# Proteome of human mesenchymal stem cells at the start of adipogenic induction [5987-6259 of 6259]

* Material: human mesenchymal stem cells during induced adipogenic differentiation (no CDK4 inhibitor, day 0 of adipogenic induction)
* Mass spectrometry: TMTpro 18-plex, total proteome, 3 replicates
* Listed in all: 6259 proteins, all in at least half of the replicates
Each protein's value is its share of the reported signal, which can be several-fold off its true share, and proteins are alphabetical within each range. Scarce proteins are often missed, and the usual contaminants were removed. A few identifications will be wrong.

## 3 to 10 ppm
* ABCB7 [O75027]
* ABCD4 [O14678]
* ACOT6 [Q3I5F7]
* ACTL6B [O94805]
* ACTN2 [P35609]
* ADAMTS4 [O75173]
* ADGRA2 [Q96PE1]
* AGAP3 [Q96P47]
* AKR1C1 [Q04828]
* AKR1C2 [P52895]
* ANKS1A [Q92625]
* AP5S1 [Q9NUS5]
* APOE [P02649]
* ARHGAP23 [Q9P227]
* ASF1A [Q9Y294]
* ASH1L [Q9NR48]
* ATF6B [Q99941]
* BPGM [P07738]
* BRCC3 [P46736]
* C1GALT1C1 [Q96EU7]
* C5orf22 [Q49AR2]
* CAMK2A [Q9UQM7]
* CAND2 [O75155]
* CCDC57 [Q2TAC2]
* CDCA2 [Q69YH5]
* CEP63 [Q96MT8]
* CLIC6 [Q96NY7]
* COL15A1 [P39059]
* COL7A1 [Q02388]
* COMMD9 [Q9P000]
* COMTD1 [Q86VU5]
* COX20 [Q5RI15]
* CPNE8 [Q86YQ8]
* CPT1C [Q8TCG5]
* CREB1 [P16220]
* CSNK2A3 [Q8NEV1]
* CTAGE1 [Q96RT6]
* CUL9 [Q8IWT3]
* CXXC5 [Q7LFL8]
* DAG1 [Q14118]
* DAGLA [Q9Y4D2]
* DALRD3 [Q5D0E6]
* DCUN1D5 [Q9BTE7]
* DDHD2 [O94830]
* DEPDC5 [O75140]
* DGKZ [Q13574]
* DHFR2 [Q86XF0]
* DLG2 [Q15700]
* DNAAF10 [Q96MX6]
* DPYSL4 [O14531]
* DTNA [Q9Y4J8]
* DUS1L [Q6P1R4]
* DYNC1I1 [O14576]
* DYSF [O75923]
* EIF5A2 [Q9GZV4]
* ELMO1 [Q92556]
* ENTPD7 [Q9NQZ7]
* EPN3 [Q9H201]
* EVI2B [P34910]
* EYA3 [Q99504]
* FAM193A [P78312]
* FGGY [Q96C11]
* FHIP2B [Q86V87]
* FICD [Q9BVA6]
* FLVCR1 [Q9Y5Y0]
* FLYWCH1 [Q4VC44]
* FRMD6 [Q96NE9]
* FRMPD4 [Q14CM0]
* GALNT5 [Q7Z7M9]
* GEN1 [Q17RS7]
* GRB10 [Q13322]
* GSTCD [Q8NEC7]
* GSTT2B [P0CG30]
* HDAC7 [Q8WUI4]
* HLCS [P50747]
* HMMR [O75330]
* HSP90AB2P [Q58FF8]
* HSPB6 [O14558]
* ICE2 [Q659A1]
* IER3IP1 [Q9Y5U9]
* IKBKE [Q14164]
* ILRUN [Q9H6K1]
* ING3 [Q9NXR8]
* IQGAP3 [Q86VI3]
* IRF9 [Q00978]
* ITGA10 [O75578]
* ITM2C [Q9NQX7]
* JPT1 [Q9UK76]
* JUND [P17535]
* KATNBL1 [Q9H079]
* KCNAB2 [Q13303]
* KCTD18 [Q6PI47]
* KDM4A [O75164]
* KIF11 [P52732]
* KLHL22 [Q53GT1]
* KLHL7 [Q8IXQ5]
* KPTN [Q9Y664]
* KRT7 [P08729]
* LCP1 [P13796]
* LPIN3 [Q9BQK8]
* LRIG3 [Q6UXM1]
* LRRC1 [Q9BTT6]
* LRRC32 [Q14392]
* LYPLAL1 [Q5VWZ2]
* LZTS3 [O60299]
* MAGI2 [Q86UL8]
* MAN2B2 [Q9Y2E5]
* MAPKAPK2 [P49137]
* MARCHF5 [Q9NX47]
* MBNL2 [Q5VZF2]
* MED8 [Q96G25]
* MELTF [P08582]
* MEST [Q5EB52]
* MIDEAS [Q6PJG2]
* MMP19 [Q99542]
* MOCS1 [Q9NZB8]
* MRPL32 [Q9BYC8]
* MRPS16 [Q9Y3D3]
* MRPS23 [Q9Y3D9]
* N4BP2 [Q86UW6]
* N4BP2L2 [Q92802]
* NAA80 [Q93015]
* NARS2 [Q96I59]
* NFKBIA [P25963]
* NPEPPSL1 [A6NEC2]
* NR2C2AP [Q86WQ0]
* OSBPL7 [Q9BZF2]
* PABPC1L [Q4VXU2]
* PAH [P00439]
* PANK3 [Q9H999]
* PARP12 [Q9H0J9]
* PBLD [P30039]
* PCBP3 [P57721]
* PCDH9 [Q9HC56]
* PCDHGA11 [Q9Y5H2]
* PCDHGA12 [O60330]
* PCNX3 [Q9H6A9]
* PCYT1B [Q9Y5K3]
* PDCD6 [O75340]
* PDXP [Q96GD0]
* PECR [Q9BY49]
* PGPEP1 [Q9NXJ5]
* PGRMC2 [O15173]
* PHF14 [O94880]
* PID1 [Q7Z2X4]
* PIGN [O95427]
* PITPNC1 [Q9UKF7]
* PMF1 [Q6P1K2]
* PNPLA2 [Q96AD5]
* POLD2 [P49005]
* PPP1CC [P36873]
* PRADC1 [Q9BSG0]
* PRKAR2B [P31323]
* PRKCG [P05129]
* PRKD3 [O94806]
* PRUNE1 [Q86TP1]
* PTDSS1 [P48651]
* PTP4A2 [Q12974]
* PWWP3A [Q2TAK8]
* R3HCC1L [Q7Z5L2]
* RAB3A [P20336]
* RAB4A [P20338]
* RAB4B [P61018]
* RAB6B [Q9NRW1]
* RAB8A [P61006]
* RAC2 [P15153]
* RAP2C [Q9Y3L5]
* RFXANK [O14593]
* RHOB [P62745]
* RHOBTB3 [O94955]
* RNASEH2C [Q8TDP1]
* RNF149 [Q8NC42]
* RRAGB [Q5VZM2]
* SCAP [Q12770]
* SERPING1 [P05155]
* SFRP1 [Q8N474]
* SLC1A3 [P43003]
* SLC22A5 [O76082]
* SLC25A18 [Q9H1K4]
* SLC25A20 [O43772]
* SLC30A5 [Q8TAD4]
* SLC7A2 [P52569]
* SMARCAD1 [Q9H4L7]
* SNTA1 [Q13424]
* SNX19 [Q92543]
* SPSB1 [Q96BD6]
* SPTBN4 [Q9H254]
* STARD4 [Q96DR4]
* STARD5 [Q9NSY2]
* STAT5B [P51692]
* STK11 [Q15831]
* SULT1A4 [P0DMN0]
* SYNPO [Q8N3V7]
* TAGLN3 [Q9UI15]
* TARBP2 [Q15633]
* TASP1 [Q9H6P5]
* TBC1D9 [Q6ZT07]
* TBPL1 [P62380]
* TBX15 [Q96SF7]
* TCF4 [P15884]
* TECPR2 [O15040]
* THAP12 [O43422]
* TIA1 [P31483]
* TMEM11 [P17152]
* TMEM43 [Q9BTV4]
* TMEM67 [Q5HYA8]
* TMTC1 [Q8IUR5]
* TONSL [Q96HA7]
* TOR2A [Q5JU69]
* TPCN1 [Q9ULQ1]
* TRAPPC14 [Q8WVR3]
* TRDMT1 [O14717]
* TSHZ1 [Q6ZSZ6]
* TSPAN6 [O43657]
* TUBA8 [Q9NY65]
* UBE2C [O00762]
* UBE2E1 [P51965]
* UBE2N [P61088]
* UBP1 [Q9NZI7]
* USP12 [O75317]
* VCAM1 [P19320]
* VMA22 [Q96NT0]
* WIPI2 [Q9Y4P8]
* WNK4 [Q96J92]
* WWC3 [Q9ULE0]
* WWTR1 [Q9GZV5]
* ZNF611 [Q8N823]
* ZWILCH [Q9H900]

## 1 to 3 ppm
* ACOT1 [Q86TX2]
* ACTA1 [P68133]
* AGO3 [Q9H9G7]
* AP5B1 [Q2VPB7]
* BRAF [P15056]
* BTN3A2 [P78410]
* CDK16 [Q00536]
* DCX [O43602]
* GLMP [Q8WWB7]
* GLUD2 [P49448]
* H2AC18 [Q6FI13]
* HIPK1 [Q86Z02]
* HSPA6 [P17066]
* IFT57 [Q9NWB7]
* KBTBD2 [Q8IY47]
* LRRC8E [Q6NSJ5]
* MAPKAPK3 [Q16644]
* ME3 [Q16798]
* MET [P08581]
* MZT2B [Q6NZ67]
* NAB1 [Q13506]
* NACA4P [Q9BZK3]
* NFATC3 [Q12968]
* NUDT19 [A8MXV4]
* NUPR1 [O60356]
* PCDHGA6 [Q9Y5G7]
* PCDHGB4 [Q9UN71]
* PIP4P2 [Q8N4L2]
* PLEKHM3 [Q6ZWE6]
* POTEI [P0CG38]
* PPP1R12B [O60237]
* PRKAG2 [Q9UGJ0]
* RAB10 [P61026]
* RGPD2 [P0DJD1]
* RXRA [P19793]
* SHPK [Q9UHJ6]
* STAT5A [P42229]
* TCF3 [P15923]
* TRPC4AP [Q8TEL6]
* UBASH3B [Q8TF42]
* ULK1 [O75385]
* USP20 [Q9Y2K6]

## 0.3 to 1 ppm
* ENTPD5 [O75356]
* PTK2B [Q14289]
* ZRANB3 [Q5FWF4]